== LOC_Os03g63590 – Cleavage and polyadenylation specificity factor, 73 kDa subunit, putative, expressed in Oryza sativa ==

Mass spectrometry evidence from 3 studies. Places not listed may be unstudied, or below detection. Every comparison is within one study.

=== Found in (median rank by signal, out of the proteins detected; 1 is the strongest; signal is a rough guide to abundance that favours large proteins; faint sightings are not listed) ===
- leaf (Oryza sativa with Magnaporthe oryzae)	#1200 of 2300 (1 study)
- leaf	#1700 of 4500 (2 studies, 1600 to 1800)
- shoot	#2500 of 4300 (1 study)
- shoot (Oryza sativa with Rhizoctonia solani)	#2600 of 4300 (1 study)